# Tagged GIGANTEA pull-down from Arabidopsis rosettes before dawn (ZT23)

GIGANTEA (GI) helps set circadian timing and flowering by binding F-box proteins of the ZEITLUPE family and other regulators. Rosettes of gi-2 mutants complemented with 35S-driven GI-3xFLAG-6His were harvested 23 h after the previous dawn, one hour before lights-on in a short-day (8 h light) cycle. GI complexes were isolated by sequential FLAG and His affinity purification and digested on the beads. Wild-type rosettes handled the same way are the background reference.

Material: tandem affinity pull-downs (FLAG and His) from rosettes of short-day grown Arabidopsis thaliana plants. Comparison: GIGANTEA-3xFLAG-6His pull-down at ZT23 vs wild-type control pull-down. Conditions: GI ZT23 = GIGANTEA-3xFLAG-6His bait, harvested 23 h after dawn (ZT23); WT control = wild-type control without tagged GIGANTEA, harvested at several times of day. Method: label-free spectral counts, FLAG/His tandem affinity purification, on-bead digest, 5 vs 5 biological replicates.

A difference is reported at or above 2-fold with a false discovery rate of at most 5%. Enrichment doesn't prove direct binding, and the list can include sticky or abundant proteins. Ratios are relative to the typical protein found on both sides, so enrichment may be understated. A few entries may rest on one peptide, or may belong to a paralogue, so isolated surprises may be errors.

Of 659 proteins tested, 5 were enriched.

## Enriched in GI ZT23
gene_name,protein,fold_change,same_direction_in
GI,Protein GIGANTEA,33x,5/5
ADO1,Adagio protein 1,26x,5/5

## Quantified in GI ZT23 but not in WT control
gene_name,protein_name,replicates_detected
ADO2,Adagio protein 2,5/5
RPS27AA,Ubiquitin-ribosomal protein eS31z fusion protein,5/5
HSP70-1,Heat shock 70 kDa protein 1,5/5

Along with the bait, ZEITLUPE (ADO1) and LKP2 (ADO2) are enriched. The cytosolic chaperone HSP70-1 is also enriched, in keeping with GI's reported links to protein folding machinery, and ubiquitin co-purifies as well.